Title: Nevadensin

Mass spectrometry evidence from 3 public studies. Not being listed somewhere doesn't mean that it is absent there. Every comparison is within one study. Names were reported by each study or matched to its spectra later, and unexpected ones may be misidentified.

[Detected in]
leaf (Ocimum basilicum); 2 studies
herb salt (food metagenome); 1 study
cajun seasoning (food metagenome); 1 study